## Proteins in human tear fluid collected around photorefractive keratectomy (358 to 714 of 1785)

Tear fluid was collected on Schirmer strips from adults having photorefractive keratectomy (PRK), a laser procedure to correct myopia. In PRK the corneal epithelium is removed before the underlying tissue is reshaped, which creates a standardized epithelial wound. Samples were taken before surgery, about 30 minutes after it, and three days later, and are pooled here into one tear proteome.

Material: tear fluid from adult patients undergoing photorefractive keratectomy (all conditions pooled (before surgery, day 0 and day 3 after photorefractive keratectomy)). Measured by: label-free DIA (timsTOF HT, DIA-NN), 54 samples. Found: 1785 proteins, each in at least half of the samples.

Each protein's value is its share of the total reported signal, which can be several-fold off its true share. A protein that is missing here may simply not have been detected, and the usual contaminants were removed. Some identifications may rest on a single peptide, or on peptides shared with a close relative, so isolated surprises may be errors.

| Rank | Symbol | Protein name | Amount (ppm) | Detected in |
| --- | --- | --- | --- | --- |
| 358 | TNFSF10 | Tumor necrosis factor ligand superfamily member 10 | 93 | 54/54 |
| 359 | IGHV3-13 | Immunoglobulin heavy variable 3-13 | 93 | 54/54 |
| 360 | PTMA | Prothymosin alpha | 93 | 54/54 |
| 361 | PLIN3 | Perilipin-3 | 93 | 53/54 |
| 362 | NDRG2 | Protein NDRG2 | 92 | 53/54 |
| 363 | MYL12B/MYL12A | Myosin regulatory light chain 12B | 92 | 53/54 |
| 364 | TPM4 | Tropomyosin alpha-4 chain | 91 | 54/54 |
| 365 | PDIA3 | Protein disulfide-isomerase A3 | 91 | 54/54 |
| 366 | GPX1 | Glutathione peroxidase 1 | 90 | 53/54 |
| 367 | GGH | Gamma-glutamyl hydrolase | 90 | 54/54 |
| 368 | RAN | GTP-binding nuclear protein Ran | 90 | 54/54 |
| 369 | IGHV1-69 | Immunoglobulin heavy variable 1-69 | 89 | 54/54 |
| 370 | CTBS | Di-N-acetylchitobiase | 89 | 54/54 |
| 371 | NCCRP1 | F-box only protein 50 | 89 | 54/54 |
| 372 | NME2 | Nucleoside diphosphate kinase B | 88 | 54/54 |
| 373 | LYPD2 | Ly6/PLAUR domain-containing protein 2 | 88 | 54/54 |
| 374 | ATP6AP1 | V-type proton ATPase subunit S1 | 87 | 53/54 |
| 375 | CTSS | Cathepsin S | 87 | 54/54 |
| 376 | FAM20A | Pseudokinase FAM20A | 87 | 54/54 |
| 377 | GSTA2 | Glutathione S-transferase A2 | 87 | 49/54 |
| 378 | F5 | Coagulation factor V | 87 | 54/54 |
| 379 | LDHB | L-lactate dehydrogenase B chain | 86 | 54/54 |
| 380 | ST3GAL1 | CMP-N-acetylneuraminate-beta-galactosamide-alpha-2,3-sialyltransferase 1 | 86 | 54/54 |
| 381 | PPIC | Peptidyl-prolyl cis-trans isomerase C | 85 | 54/54 |
| 382 | LFNG | Beta-1,3-N-acetylglucosaminyltransferase lunatic fringe | 85 | 54/54 |
| 383 | ANXA11 | Annexin A11 | 85 | 54/54 |
| 384 | GNB2 | Guanine nucleotide-binding protein G(I)/G(S)/G(T) subunit beta-2 | 85 | 54/54 |
| 385 | PDE4DIP/CDK5RAP2 | Myomegalin | 85 | 50/54 |
| 386 | APOH | Beta-2-glycoprotein 1 | 84 | 54/54 |
| 387 | LXN | Latexin | 84 | 54/54 |
| 388 | ERAP1 | Endoplasmic reticulum aminopeptidase 1 | 83 | 54/54 |
| 389 | RNPEP | Aminopeptidase B | 83 | 54/54 |
| 390 | UBA1 | Ubiquitin-like modifier-activating enzyme 1 | 83 | 54/54 |
| 391 | GSTO1 | Glutathione S-transferase omega-1 | 83 | 54/54 |
| 392 | RBP4 | Retinol-binding protein 4 | 83 | 54/54 |
| 393 | PAFAH1B2 | Platelet-activating factor acetylhydrolase IB subunit alpha2 | 82 | 54/54 |
| 394 | CARD9 | Caspase recruitment domain-containing protein 9 | 82 | 50/54 |
| 395 | RHOA | Transforming protein RhoA | 82 | 54/54 |
| 396 | A1BG | Alpha-1B-glycoprotein | 82 | 54/54 |
| 397 | PSMA7 | Proteasome subunit alpha type-7 | 82 | 54/54 |
| 398 | TALDO1 | Transaldolase | 81 | 54/54 |
| 399 | ACTR2 | Actin-related protein 2 | 79 | 54/54 |
| 400 | MELTF | Melanotransferrin | 79 | 54/54 |
| 401 | FKBP1A | Peptidyl-prolyl cis-trans isomerase FKBP1A | 79 | 54/54 |
| 402 | PDCD6IP | Programmed cell death 6-interacting protein | 79 | 54/54 |
| 403 | LGMN | Legumain | 79 | 54/54 |
| 404 | NME3 | Nucleoside diphosphate kinase 3 | 78 | 54/54 |
| 405 | GFUS | GDP-L-fucose synthase | 78 | 54/54 |
| 406 | CPD | Carboxypeptidase D | 78 | 54/54 |
| 407 | FOLR1 | Folate receptor alpha | 78 | 54/54 |
| 408 | CPQ | Carboxypeptidase Q | 78 | 54/54 |
| 409 | PSMB1 | Proteasome subunit beta type-1 | 78 | 54/54 |
| 410 | MGAT1 | Alpha-1,3-mannosyl-glycoprotein 2-beta-N-acetylglucosaminyltransferase | 78 | 54/54 |
| 411 | MINPP1 | Multiple inositol polyphosphate phosphatase 1 | 78 | 54/54 |
| 412 | ARPC2 | Actin-related protein 2/3 complex subunit 2 | 77 | 54/54 |
| 413 | VWA1 | von Willebrand factor A domain-containing protein 1 | 77 | 54/54 |
| 414 | MCFD2 | Multiple coagulation factor deficiency protein 2 | 77 | 54/54 |
| 415 | HINT1 | Adenosine 5'-monophosphoramidase HINT1 | 77 | 53/54 |
| 416 | ELN | Elastin | 76 | 41/54 |
| 417 | IGKV6D-21 | Immunoglobulin kappa variable 6D-21 | 76 | 53/54 |
| 418 | PTGDS | Prostaglandin-H2 D-isomerase | 76 | 48/54 |
| 419 | ABRACL | Costars family protein ABRACL | 76 | 54/54 |
| 420 | CAPN2 | Calpain-2 catalytic subunit | 75 | 53/54 |
| 421 | GALNT7 | N-acetylgalactosaminyltransferase 7 | 75 | 54/54 |
| 422 | ACTR3 | Actin-related protein 3 | 75 | 54/54 |
| 423 | MMP7 | Matrilysin | 75 | 53/54 |
| 424 | IGHV3-38-3 | Probable non-functional immunoglobulin heavy variable 3-38-3 | 75 | 54/54 |
| 425 | TOM1 | Target of Myb1 membrane trafficking protein | 74 | 51/54 |
| 426 | IGKV1D-16 | Immunoglobulin kappa variable 1D-16 | 74 | 54/54 |
| 427 | GMDS | GDP-mannose 4,6 dehydratase | 73 | 54/54 |
| 428 | PGLS | 6-phosphogluconolactonase | 73 | 54/54 |
| 429 | SDC4 | Syndecan-4 | 72 | 52/54 |
| 430 | IGHV3-30/IGHV3-30-5 | Immunoglobulin heavy variable 3-30 | 72 | 54/54 |
| 431 | LDHAL6B | L-lactate dehydrogenase A-like 6B | 71 | 43/54 |
| 432 | AMY1B/AMY1C/AMY1A | Alpha-amylase 1B | 71 | 54/54 |
| 433 | VCP | Transitional endoplasmic reticulum ATPase | 71 | 54/54 |
| 434 | H2AC21 | Histone H2A type 2-B | 71 | 53/54 |
| 435 | IGLV2-14 | Immunoglobulin lambda variable 2-14 | 71 | 40/54 |
| 436 | MANBA | Beta-mannosidase | 70 | 54/54 |
| 437 | IGLV2-23 | Immunoglobulin lambda variable 2-23 | 70 | 49/54 |
| 438 | CALR | Calreticulin | 69 | 54/54 |
| 439 | HSPA4 | Heat shock 70 kDa protein 4 | 69 | 54/54 |
| 440 | ATP6AP2 | Renin receptor | 68 | 54/54 |
| 441 | CBR1 | Carbonyl reductase [NADPH] 1 | 68 | 54/54 |
| 442 | CRIP1 | Cysteine-rich protein 1 | 67 | 42/54 |
| 443 | SH3BGRL3 | SH3 domain-binding glutamic acid-rich-like protein 3 | 67 | 54/54 |
| 444 | AHCY | Adenosylhomocysteinase | 66 | 54/54 |
| 445 | RAB14 | Ras-related protein Rab-14 | 66 | 52/54 |
| 446 | COCH | Cochlin | 66 | 54/54 |
| 447 | APRT | Adenine phosphoribosyltransferase | 65 | 54/54 |
| 448 | CRYAB | Alpha-crystallin B chain | 65 | 50/54 |
| 449 | TYMP | Thymidine phosphorylase | 65 | 54/54 |
| 450 | TFAP2E | Transcription factor AP-2-epsilon | 64 | 47/54 |
| 451 | RAB1B | Ras-related protein Rab-1B | 64 | 54/54 |
| 452 | EIF5A | Eukaryotic translation initiation factor 5A-1 | 64 | 54/54 |
| 453 | IGKV1-39/IGKV1D-39 | Immunoglobulin kappa variable 1-39 | 63 | 54/54 |
| 454 | H6PD | GDH/6PGL endoplasmic bifunctional protein | 63 | 54/54 |
| 455 | PSMA5 | Proteasome subunit alpha type-5 | 63 | 54/54 |
| 456 | DEFA1/DEFA3 | Neutrophil defensin 1 | 63 | 51/54 |
| 457 | IGLV5-48 | Probable non-functional immunoglobulin lambda variable 5-48 | 63 | 51/54 |
| 458 | PPP2R1A | Serine/threonine-protein phosphatase 2A 65 kDa regulatory subunit A alpha isoform | 63 | 53/54 |
| 459 | MIF | Macrophage migration inhibitory factor | 63 | 54/54 |
| 460 | ARPC3 | Actin-related protein 2/3 complex subunit 3 | 62 | 54/54 |
| 461 | SH3BGRL | Adapter SH3BGRL | 62 | 54/54 |
| 462 | GNAS | Guanine nucleotide-binding protein G(s) subunit alpha isoforms short | 62 | 54/54 |
| 463 | PSMA6 | Proteasome subunit alpha type-6 | 62 | 54/54 |
| 464 | SIAE | Sialate O-acetylesterase | 62 | 54/54 |
| 465 | TIMP2 | Metalloproteinase inhibitor 2 | 62 | 54/54 |
| 466 | LUM | Lumican | 62 | 37/54 |
| 467 | SUMF2 | Inactive C-alpha-formylglycine-generating enzyme 2 | 62 | 54/54 |
| 468 | GALNT3 | Polypeptide N-acetylgalactosaminyltransferase 3 | 61 | 54/54 |
| 469 | IGLV3-21 | Immunoglobulin lambda variable 3-21 | 61 | 54/54 |
| 470 | TXNDC17 | Thioredoxin domain-containing protein 17 | 61 | 54/54 |
| 471 | CAPS | Calcyphosin | 61 | 54/54 |
| 472 | ADH1C | Alcohol dehydrogenase 1C | 60 | 52/54 |
| 473 | MAN2A1 | Alpha-mannosidase 2 | 60 | 54/54 |
| 474 | TUBB6 | Tubulin beta-6 chain | 60 | 41/54 |
| 475 | NAMPT | Nicotinamide phosphoribosyltransferase | 60 | 54/54 |
| 476 | PSMA3 | Proteasome subunit alpha type-3 | 60 | 54/54 |
| 477 | PSMA1 | Proteasome subunit alpha type-1 | 59 | 54/54 |
| 478 | IGLV1-36 | Immunoglobulin lambda variable 1-36 | 59 | 54/54 |
| 479 | F11R | Junctional adhesion molecule A | 59 | 54/54 |
| 480 | NAPRT | Nicotinate phosphoribosyltransferase | 59 | 54/54 |
| 481 | C1RL | Complement C1r subcomponent-like protein | 59 | 54/54 |
| 482 | PSMA4 | Proteasome subunit alpha type-4 | 59 | 54/54 |
| 483 | ACP3 | Prostatic acid phosphatase | 59 | 54/54 |
| 484 | EML2 | Echinoderm microtubule-associated protein-like 2 | 59 | 54/54 |
| 485 | IGHV2-5 | Immunoglobulin heavy variable 2-5 | 59 | 49/54 |
| 486 | PPA1 | Inorganic pyrophosphatase | 58 | 52/54 |
| 487 | ACTN2 | Alpha-actinin-2 | 58 | 46/54 |
| 488 | DNASE2 | Deoxyribonuclease-2-alpha | 58 | 54/54 |
| 489 | GM2A | Ganglioside GM2 activator | 58 | 53/54 |
| 490 | B4GAT1 | Beta-1,4-glucuronyltransferase 1 | 57 | 54/54 |
| 491 | ABHD14B | Putative protein-lysine deacylase ABHD14B | 57 | 54/54 |
| 492 | NAGLU | Alpha-N-acetylglucosaminidase | 57 | 54/54 |
| 493 | ST6GAL1 | Beta-galactoside alpha-2,6-sialyltransferase 1 | 57 | 54/54 |
| 494 | AKR1C1 | Aldo-keto reductase family 1 member C1 | 57 | 48/54 |
| 495 | COL6A1 | Collagen alpha-1(VI) chain | 56 | 54/54 |
| 496 | C1GALT1C1 | C1GALT1-specific chaperone 1 | 56 | 54/54 |
| 497 | AMBP | Protein AMBP | 56 | 54/54 |
| 498 | COMT | Catechol O-methyltransferase | 56 | 53/54 |
| 499 | MYH9 | Myosin-9 | 56 | 54/54 |
| 500 | SLC38A10 | Solute carrier family 38 member 10 | 55 | 54/54 |
| 501 | CTTN | Src substrate cortactin | 55 | 54/54 |
| 502 | IGKV2-28/IGKV2D-28 | Immunoglobulin kappa variable 2-28 | 55 | 53/54 |
| 503 | CXCL10 | C-X-C motif chemokine 10 | 55 | 53/54 |
| 504 | DPP3 | Dipeptidyl peptidase 3 | 55 | 54/54 |
| 505 | TFF1 | Trefoil factor 1 | 54 | 53/54 |
| 506 | LIPH | Lipase member H | 54 | 54/54 |
| 507 | PDXK | Pyridoxal kinase | 54 | 54/54 |
| 508 | PPT1 | Palmitoyl-protein thioesterase 1 | 54 | 51/54 |
| 509 | CARHSP1 | Calcium-regulated heat-stable protein 1 | 54 | 54/54 |
| 510 | RAP1A | Ras-related protein Rap-1A | 54 | 54/54 |
| 511 | MYDGF | Myeloid-derived growth factor | 54 | 54/54 |
| 512 | RAB11B | Ras-related protein Rab-11B | 53 | 54/54 |
| 513 | ARL3 | ADP-ribosylation factor-like protein 3 | 53 | 54/54 |
| 514 | UGP2 | UTP--glucose-1-phosphate uridylyltransferase | 53 | 54/54 |
| 515 | IGKV2-40/IGKV2D-40 | Immunoglobulin kappa variable 2-40 | 53 | 52/54 |
| 516 | SERPINB6 | Serpin B6 | 53 | 54/54 |
| 517 | ANPEP | Aminopeptidase N | 53 | 54/54 |
| 518 | HRG | Histidine-rich glycoprotein | 53 | 53/54 |
| 519 | RPLP2 | Large ribosomal subunit protein P2 | 53 | 54/54 |
| 520 | PSMB2 | Proteasome subunit beta type-2 | 53 | 54/54 |
| 521 | AGT | Angiotensinogen | 52 | 54/54 |
| 522 | PLG | Plasminogen | 52 | 54/54 |
| 523 | ITIH2 | Inter-alpha-trypsin inhibitor heavy chain H2 | 52 | 51/54 |
| 524 | FOLH1 | Glutamate carboxypeptidase 2 | 52 | 54/54 |
| 525 | MUC16 | Mucin-16 | 52 | 54/54 |
| 526 | CEACAM5 | Cell adhesion molecule CEACAM5 | 52 | 54/54 |
| 527 | ALG3 | Dol-P-Man:Man(5)GlcNAc(2)-PP-Dol alpha-1,3-mannosyltransferase | 52 | 41/54 |
| 528 | IGHV1-8 | Immunoglobulin heavy variable 1-8 | 52 | 41/54 |
| 529 | CAPZA1 | F-actin-capping protein subunit alpha-1 | 52 | 54/54 |
| 530 | ANXA4 | Annexin A4 | 52 | 52/54 |
| 531 | CTSF | Cathepsin F | 52 | 53/54 |
| 532 | SLIT3 | Slit homolog 3 protein | 52 | 53/54 |
| 533 | GGCT | Gamma-glutamylcyclotransferase | 51 | 54/54 |
| 534 | OTUB1 | Ubiquitin thioesterase OTUB1 | 51 | 53/54 |
| 535 | STEAP4 | Metalloreductase STEAP4 | 51 | 54/54 |
| 536 | MTPN | Myotrophin | 51 | 50/54 |
| 537 | HLA-B | HLA class I histocompatibility antigen, B alpha chain | 51 | 53/54 |
| 538 | GSS | Glutathione synthetase | 50 | 54/54 |
| 539 | BLMH | Bleomycin hydrolase | 50 | 54/54 |
| 540 | AKR7A2 | Aflatoxin B1 aldehyde reductase member 2 | 50 | 53/54 |
| 541 | FURIN | Furin | 50 | 54/54 |
| 542 | KLKB1 | Plasma kallikrein | 50 | 27/54 |
| 543 | NSF | Vesicle-fusing ATPase | 49 | 52/54 |
| 544 | SERPINB2 | Plasminogen activator inhibitor 2 | 49 | 54/54 |
| 545 | UBE2N | Ubiquitin-conjugating enzyme E2 N | 49 | 53/54 |
| 546 | F2 | Prothrombin | 49 | 54/54 |
| 547 | UBE2D3/UBE2D2 | Ubiquitin-conjugating enzyme E2 D3 | 49 | 53/54 |
| 548 | SDCBP2 | Syntenin-2 | 48 | 44/54 |
| 549 | PSMB4 | Proteasome subunit beta type-4 | 48 | 52/54 |
| 550 | RPSA | Small ribosomal subunit protein uS2 | 48 | 48/54 |
| 551 | EDN3 | Endothelin-3 | 48 | 54/54 |
| 552 | PPM1L | Protein phosphatase 1L | 48 | 54/54 |
| 553 | UBE2V1 | Ubiquitin-conjugating enzyme E2 variant 1 | 48 | 54/54 |
| 554 | PYGB | Glycogen phosphorylase, brain form | 47 | 54/54 |
| 555 | PSMB9 | Proteasome subunit beta type-9 | 47 | 49/54 |
| 556 | CORO1B | Coronin-1B | 47 | 53/54 |
| 557 | ALDH9A1 | 4-trimethylaminobutyraldehyde dehydrogenase | 47 | 53/54 |
| 558 | ARPC5 | Actin-related protein 2/3 complex subunit 5 | 47 | 54/54 |
| 559 | PSMA2 | Proteasome subunit alpha type-2 | 47 | 54/54 |
| 560 | RAB5A | Ras-related protein Rab-5A | 47 | 54/54 |
| 561 | LASP1 | LIM and SH3 domain protein 1 | 47 | 52/54 |
| 562 | PFKL | ATP-dependent 6-phosphofructokinase, liver type | 47 | 54/54 |
| 563 | UPK3BL1/UPK3BL2 | Uroplakin-3b-like protein 1 | 47 | 53/54 |
| 564 | TLR2 | Toll-like receptor 2 | 47 | 54/54 |
| 565 | GLUL | Glutamine synthetase | 47 | 53/54 |
| 566 | ANXA7 | Annexin A7 | 46 | 52/54 |
| 567 | PEA15 | Astrocytic phosphoprotein PEA-15 | 46 | 53/54 |
| 568 | APOA4 | Apolipoprotein A-IV | 46 | 53/54 |
| 569 | GLA | Alpha-galactosidase A | 46 | 54/54 |
| 570 | ADGRG6 | Adhesion G-protein coupled receptor G6 | 46 | 54/54 |
| 571 | IQGAP1 | Ras GTPase-activating-like protein IQGAP1 | 46 | 53/54 |
| 572 | PRSS22 | Brain-specific serine protease 4 | 46 | 54/54 |
| 573 | PTPA | Serine/threonine-protein phosphatase 2A activator | 46 | 52/54 |
| 574 | ALAD | Delta-aminolevulinic acid dehydratase | 46 | 53/54 |
| 575 | GAS6 | Growth arrest-specific protein 6 | 46 | 54/54 |
| 576 | PSMB8 | Proteasome subunit beta type-8 | 46 | 52/54 |
| 577 | PDIA6 | Protein disulfide-isomerase A6 | 46 | 54/54 |
| 578 | APEH | Acylamino-acid-releasing enzyme | 45 | 54/54 |
| 579 | LTA4H | Leukotriene A-4 hydrolase | 45 | 54/54 |
| 580 | PI3 | Elafin | 45 | 54/54 |
| 581 | DPP7 | Dipeptidyl peptidase 2 | 45 | 54/54 |
| 582 | RAB15 | Ras-related protein Rab-15 | 45 | 28/54 |
| 583 | XPNPEP3 | Xaa-Pro aminopeptidase 3 | 45 | 38/54 |
| 584 | ARF5 | ADP-ribosylation factor 5 | 45 | 54/54 |
| 585 | IGKV2D-30 | Immunoglobulin kappa variable 2D-30 | 45 | 48/54 |
| 586 | B3GNT7 | UDP-GlcNAc:betaGal beta-1,3-N-acetylglucosaminyltransferase 7 | 45 | 54/54 |
| 587 | CD74 | HLA class II histocompatibility antigen gamma chain | 45 | 52/54 |
| 588 | ADSS2 | Adenylosuccinate synthetase isozyme 2 | 45 | 52/54 |
| 589 | RPLP1 | Large ribosomal subunit protein P1 | 44 | 54/54 |
| 590 | LYPLA1 | Acyl-protein thioesterase 1 | 44 | 50/54 |
| 591 | ITIH4 | Inter-alpha-trypsin inhibitor heavy chain H4 | 44 | 54/54 |
| 592 | ZNF324/ZNF324B | Zinc finger protein 324A | 44 | 49/54 |
| 593 | IFI30 | Gamma-interferon-inducible lysosomal thiol reductase | 44 | 54/54 |
| 594 | MPI | Mannose-6-phosphate isomerase | 44 | 49/54 |
| 595 | CCT8 | T-complex protein 1 subunit theta | 44 | 54/54 |
| 596 | TPD52 | Tumor protein D52 | 44 | 53/54 |
| 597 | LRRC26 | Leucine-rich repeat-containing protein 26 | 44 | 54/54 |
| 598 | ADAM10 | Disintegrin and metalloproteinase domain-containing protein 10 | 44 | 54/54 |
| 599 | NIBAN2 | Protein Niban 2 | 44 | 54/54 |
| 600 | ACTN1 | Alpha-actinin-1 | 44 | 50/54 |
| 601 | IGHV1-69D | Immunoglobulin heavy variable 1-69D | 44 | 44/54 |
| 602 | HNRNPA2B1 | Heterogeneous nuclear ribonucleoproteins A2/B1 | 44 | 41/54 |
| 603 | IGLV7-43 | Immunoglobulin lambda variable 7-43 | 44 | 54/54 |
| 604 | GFPT1 | Glutamine--fructose-6-phosphate aminotransferase [isomerizing] 1 | 43 | 53/54 |
| 605 | ATIC | Bifunctional purine biosynthesis protein ATIC | 43 | 54/54 |
| 606 | AK1 | Adenylate kinase isoenzyme 1 | 43 | 53/54 |
| 607 | EEF1B2 | Elongation factor 1-beta | 43 | 50/54 |
| 608 | H2AC14/H2AC4/H2AC11/… | Histone H2A type 1-J | 43 | 51/54 |
| 609 | GALM | Galactose mutarotase | 43 | 52/54 |
| 610 | RPS16 | Small ribosomal subunit protein uS9 | 43 | 53/54 |
| 611 | IGHV1-24 | Immunoglobulin heavy variable 1-24 | 43 | 51/54 |
| 612 | TINAGL1 | Tubulointerstitial nephritis antigen-like | 43 | 54/54 |
| 613 | ALPL | Alkaline phosphatase, tissue-nonspecific isozyme | 42 | 54/54 |
| 614 | AKR1C2 | Aldo-keto reductase family 1 member C2 | 42 | 48/54 |
| 615 | IGLV3-27 | Immunoglobulin lambda variable 3-27 | 42 | 51/54 |
| 616 | PAFAH1B1 | Platelet-activating factor acetylhydrolase IB subunit beta | 42 | 53/54 |
| 617 | STAU1 | Double-stranded RNA-binding protein Staufen homolog 1 | 42 | 54/54 |
| 618 | G6PD | Glucose-6-phosphate 1-dehydrogenase | 42 | 54/54 |
| 619 | EFHD2 | EF-hand domain-containing protein D2 | 42 | 54/54 |
| 620 | TOR1B | Torsin-1B | 42 | 54/54 |
| 621 | SELENOP | Selenoprotein P | 42 | 54/54 |
| 622 | ASL | Argininosuccinate lyase | 42 | 38/54 |
| 623 | LAMP2 | Lysosome-associated membrane glycoprotein 2 | 42 | 54/54 |
| 624 | FSTL1 | Follistatin-related protein 1 | 41 | 54/54 |
| 625 | SLC13A2 | Solute carrier family 13 member 2 | 41 | 54/54 |
| 626 | KATNAL2 | Katanin p60 ATPase-containing subunit A-like 2 | 41 | 44/54 |
| 627 | PTGR1 | Prostaglandin reductase 1 | 41 | 54/54 |
| 628 | TAX1BP3 | Tax1-binding protein 3 | 41 | 48/54 |
| 629 | SMPDL3B | Acid sphingomyelinase-like phosphodiesterase 3b | 41 | 54/54 |
| 630 | FUCA2 | Plasma alpha-L-fucosidase | 41 | 54/54 |
| 631 | DNAJB9 | DnaJ homolog subfamily B member 9 | 41 | 53/54 |
| 632 | XYLT1 | Xylosyltransferase 1 | 41 | 54/54 |
| 633 | CAB39 | Calcium-binding protein 39 | 41 | 54/54 |
| 634 | LSAMP | Limbic system-associated membrane protein | 41 | 53/54 |
| 635 | SUMO2/SUMO3/SUMO4 | Small ubiquitin-related modifier 2 | 40 | 51/54 |
| 636 | IGLV5-45 | Immunoglobulin lambda variable 5-45 | 40 | 51/54 |
| 637 | NUTF2 | Nuclear transport factor 2 | 40 | 53/54 |
| 638 | MAN1A1 | Mannosyl-oligosaccharide 1,2-alpha-mannosidase IA | 40 | 54/54 |
| 639 | CD82 | CD82 antigen | 40 | 54/54 |
| 640 | SPOCK3 | Testican-3 | 40 | 54/54 |
| 641 | EEF1G | Elongation factor 1-gamma | 40 | 54/54 |
| 642 | CTSO | Cathepsin O | 40 | 53/54 |
| 643 | TPT1 | Translationally-controlled tumor protein | 40 | 53/54 |
| 644 | IGHV3-21 | Immunoglobulin heavy variable 3-21 | 39 | 45/54 |
| 645 | SHMT1 | Serine hydroxymethyltransferase, cytosolic | 39 | 54/54 |
| 646 | PDIA4 | Protein disulfide-isomerase A4 | 39 | 54/54 |
| 647 | PSMB3 | Proteasome subunit beta type-3 | 39 | 53/54 |
| 648 | C9 | Complement component C9 | 39 | 54/54 |
| 649 | RAD23B | UV excision repair protein RAD23 homolog B | 39 | 52/54 |
| 650 | BDH2 | Dehydrogenase/reductase SDR family member 6 | 39 | 52/54 |
| 651 | PCBD1 | Pterin-4-alpha-carbinolamine dehydratase | 38 | 47/54 |
| 652 | SET | Protein SET | 38 | 38/54 |
| 653 | IVL | Involucrin | 38 | 53/54 |
| 654 | SEMA3E | Semaphorin-3E | 38 | 54/54 |
| 655 | IGLV4-69 | Immunoglobulin lambda variable 4-69 | 38 | 41/54 |
| 656 | IGKV3-11 | Immunoglobulin kappa variable 3-11 | 38 | 54/54 |
| 657 | PCBP2 | Poly(rC)-binding protein 2 | 38 | 52/54 |
| 658 | MUC1 | Mucin-1 | 38 | 52/54 |
| 659 | IDUA | Alpha-L-iduronidase | 38 | 54/54 |
| 660 | GLB1 | Beta-galactosidase | 38 | 54/54 |
| 661 | SPCS3 | Signal peptidase complex subunit 3 | 38 | 54/54 |
| 662 | PGM1 | Phosphoglucomutase-1 | 37 | 54/54 |
| 663 | CAPZA2 | F-actin-capping protein subunit alpha-2 | 37 | 54/54 |
| 664 | ADH5 | Alcohol dehydrogenase class-3 | 37 | 53/54 |
| 665 | PCMT1 | Protein-L-isoaspartate(D-aspartate) O-methyltransferase | 37 | 53/54 |
| 666 | CAND1 | Cullin-associated NEDD8-dissociated protein 1 | 37 | 53/54 |
| 667 | NAGK | N-acetyl-D-glucosamine kinase | 37 | 52/54 |
| 668 | CAPNS2 | Calpain small subunit 2 | 37 | 47/54 |
| 669 | SCIN | Scinderin | 37 | 53/54 |
| 670 | ST13 | Hsc70-interacting protein | 37 | 52/54 |
| 671 | SAA2 | Serum amyloid A-2 protein | 37 | 53/54 |
| 672 | CPPED1 | Serine/threonine-protein phosphatase CPPED1 | 37 | 52/54 |
| 673 | CLTC | Clathrin heavy chain 1 | 37 | 52/54 |
| 674 | IGLV5-39 | Immunoglobulin lambda variable 5-39 | 37 | 51/54 |
| 675 | CDC42 | Cell division control protein 42 homolog | 37 | 54/54 |
| 676 | RPL18 | Large ribosomal subunit protein eL18 | 37 | 46/54 |
| 677 | CCT6A | T-complex protein 1 subunit zeta | 37 | 51/54 |
| 678 | SH2D4A | SH2 domain-containing protein 4A | 37 | 41/54 |
| 679 | ATP6V1B2 | V-type proton ATPase subunit B, brain isoform | 36 | 54/54 |
| 680 | LIPA | Lysosomal acid lipase/cholesteryl ester hydrolase | 36 | 52/54 |
| 681 | PPA2 | Inorganic pyrophosphatase 2, mitochondrial | 36 | 44/54 |
| 682 | RPS28 | Small ribosomal subunit protein eS28 | 36 | 54/54 |
| 683 | KRT8 | Keratin, type II cytoskeletal 8 | 36 | 54/54 |
| 684 | VPS4B | Vacuolar protein sorting-associated protein 4B | 36 | 52/54 |
| 685 | AHNAK | Neuroblast differentiation-associated protein AHNAK | 36 | 41/54 |
| 686 | ARPC1B | Actin-related protein 2/3 complex subunit 1B | 36 | 52/54 |
| 687 | IGKV1-8 | Immunoglobulin kappa variable 1-8 | 36 | 51/54 |
| 688 | NANS | N-acetylneuraminate-9-phosphate synthase | 36 | 51/54 |
| 689 | EIF6 | Eukaryotic translation initiation factor 6 | 36 | 54/54 |
| 690 | CCT2 | T-complex protein 1 subunit beta | 36 | 54/54 |
| 691 | PPP1R7 | Protein phosphatase 1 regulatory subunit 7 | 36 | 54/54 |
| 692 | PPP1CB | Serine/threonine-protein phosphatase PP1-beta catalytic subunit | 36 | 53/54 |
| 693 | APOE | Apolipoprotein E | 36 | 52/54 |
| 694 | GBE1 | 1,4-alpha-glucan-branching enzyme | 36 | 45/54 |
| 695 | CHMP4B | Charged multivesicular body protein 4b | 36 | 51/54 |
| 696 | WARS1 | Tryptophan--tRNA ligase, cytoplasmic | 35 | 52/54 |
| 697 | GALNT4 | Polypeptide N-acetylgalactosaminyltransferase 4 | 35 | 54/54 |
| 698 | PREP | Prolyl endopeptidase | 35 | 51/54 |
| 699 | S100A13 | Protein S100-A13 | 35 | 50/54 |
| 700 | WBP1 | WW domain-binding protein 1 | 35 | 39/54 |
| 701 | ALDOC | Fructose-bisphosphate aldolase C | 35 | 48/54 |
| 702 | TPM3 | Tropomyosin alpha-3 chain | 35 | 54/54 |
| 703 | CEACAM7 | Cell adhesion molecule CEACAM7 | 35 | 52/54 |
| 704 | RPSA2 | Small ribosomal subunit protein uS2B | 35 | 51/54 |
| 705 | HNRNPA1 | Heterogeneous nuclear ribonucleoprotein A1 | 34 | 46/54 |
| 706 | NT5C2 | Cytosolic purine 5'-nucleotidase | 34 | 53/54 |
| 707 | GMPPB | Mannose-1-phosphate guanylyltransferase catalytic subunit beta | 34 | 52/54 |
| 708 | VCL | Vinculin | 34 | 54/54 |
| 709 | STIP1 | Stress-induced-phosphoprotein 1 | 34 | 53/54 |
| 710 | B3GNT3 | N-acetyllactosaminide beta-1,3-N-acetylglucosaminyltransferase 3 | 34 | 54/54 |
| 711 | IMPA1 | Inositol monophosphatase 1 | 34 | 51/54 |
| 712 | HBB | Hemoglobin subunit beta | 34 | 51/54 |
| 713 | PFN2 | Profilin-2 | 34 | 50/54 |
| 714 | MGP | Matrix Gla protein | 34 | 53/54 |